Heat shock protein beta-8 (Hspb8), Rattus norvegicus

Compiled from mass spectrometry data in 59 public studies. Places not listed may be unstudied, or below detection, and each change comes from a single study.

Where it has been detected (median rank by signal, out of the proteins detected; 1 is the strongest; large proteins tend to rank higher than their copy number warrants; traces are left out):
- heart	#410 of 2100 (13 studies, middle half 370 to 720)
- plantaris muscle	#310 of 1100 (1 study)
- muscle	#380 of 1400 (1 study)
- atrial cardiomyocytes	#720 of 4400 (1 study)
- heart left ventricle	#680 of 3300 (4 studies, 420 to 710)
- PC12 cells	#720 of 3600 (3 studies, 510 to 1200)
- skeletal muscle	#620 of 2600 (2 studies, 370 to 870)
- tibialis anterior muscle	#310 of 640 (1 study)
- submandibular gland	#870 of 4700 (1 study)
- heart ventricle	#710 of 2100 (1 study)
- cardiomyocytes	#1000 of 3500 (4 studies, 480 to 1100)
- prostate	#1200 of 3900 (1 study)
- right ventricle	#1100 of 3200 (2 studies, 370 to 1900)
- trigeminal ganglion	#1400 of 4800 (1 study)
- right atrium	#1600 of 5700 (1 study)
- spinal cord	#1700 of 5500 (4 studies, 1000 to 2800)
- cultured neuronal cells	#1900 of 6300 (1 study)
- left atrium	#1900 of 5600 (1 study)
- astrocytes	#1600 of 3700 (1 study)
- primary hepatocytes	#1400 of 2200 (1 study)
- liver	#1800 of 3300 (7 studies, 690 to 2800)
- bone marrow mesenchymal stromal cells	#2600 of 7300 (1 study)
- left ventricle	#2300 of 5400 (1 study)
- hippocampus	#3500 of 8000 (3 studies, 1200 to 4600)
- neurointermediate lobe of pituitary	#4000 of 7800 (1 study)

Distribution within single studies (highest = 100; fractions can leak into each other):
- heart 100, skeletal muscle 74, liver 13, brain 3
- skeletal muscle 100, lung 10

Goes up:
- heart tissue of rats | 15 days vs day of myocardial infarction, untreated | quantified only in MI day 15 (n=3)
- ventricular heart tissue of 3-week-old rats | Rbm20 knockout vs wild type | 1.7-fold (n=8)
- hippocampus of young (1.5-month-old) male rats | NHE6 knockout vs wild type | 1.4-fold (n=7)
- hippocampus of 8.5-month-old male rats | NHE6 knockout vs wild type | 1.8-fold (n=7)
- membrane-enriched fraction of rat L6 myoblast cell line differentiated into myotubes | 1 day of differentiation vs undifferentiated myoblasts | 1.3-fold (n=3)
- membrane-enriched fraction of rat L6 myoblast cell line differentiated into myotubes | 3 days of differentiation vs undifferentiated myoblasts | 1.6-fold (n=3)
- membrane-enriched fraction of rat L6 myoblast cell line differentiated into myotubes | 7-day myotubes vs undifferentiated myoblasts | 1.7-fold (n=3)

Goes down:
- angiotumoroids of primary rat breast tumor cells co-cultured with adipose-derived microvascular fragments in low-attachment culture vs spheroids of primary rat breast tumor cells grown in low-attachment culture | angiotumoroid (tumor cells plus microvascular fragments) vs tumor cell spheroid | 1.7-fold (n=4)
- angiotumoroids of primary rat breast tumor cells co-cultured with adipose-derived microvascular fragments in low-attachment culture vs spheroids of rat adipose-derived microvascular fragments grown in low-attachment culture | angiotumoroid (tumor cells plus microvascular fragments) vs microvascular fragment spheroid | 1.5-fold (n=4)
- precision-cut liver slices from adult Wistar rats cultured ex vivo | collagenase (24 h) vs untreated | 2-fold (n=3)
- neonatal rat ventricular myocytes in culture | Tbx18 transduction vs GFP transduction | 1.7-fold (n=5)

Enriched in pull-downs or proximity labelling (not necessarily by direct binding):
- streptavidin pull-downs from adult rat cardiomyocytes expressing Cavβ2b-V5-APEX2, treated with biotin-phenol | biotinylated (+H2O2) vs non-activated (-H2O2) Cavβ2b-APEX2 pull-down | quantified only in with H2O2 (n=3)
- RFP-Trap pull-downs from neonatal rat ventricular myocytes | PDE2A2-mCherry pull-down vs mCherry alone | quantified only in PDE2A2 bait (n=3)
- RFP-Trap pull-downs from neonatal rat ventricular myocytes | PDE3A1-mCherry pull-down vs mCherry alone | quantified only in PDE3A1 bait (n=3)

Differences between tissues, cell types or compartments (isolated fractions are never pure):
- Rattus norvegicus | cardiac fibroblasts vs cardiomyocytes | 22-fold lower (n=3)
- femoral bone tissue of rats | defect callus with scaffold vs contralateral bone, diabetic rats, 21 days | 1.6-fold higher (n=4)
- Rattus norvegicus | liver vs brain | 4.8-fold higher (n=8, technical repeats)
- Rattus norvegicus | skeletal muscle vs liver, both fresh frozen | 5.5-fold higher (n=4)
- Rattus norvegicus | testis vs liver, both fresh frozen | 7.5-fold lower (n=4)

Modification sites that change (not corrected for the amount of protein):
- S24 phosphorylation (Q9EPX0): differentiated rat L6 myotubes | DNP vs untreated | 3.9-fold lower (n=4)
- S24 phosphorylation (Q9EPX0): differentiated rat L6 myotubes | aripiprazole vs untreated | 3.3-fold lower (n=4)
- S24 phosphorylation (Q9EPX0): differentiated rat L6 myotubes | hyperosmotic stress vs untreated | 3-fold higher (n=3)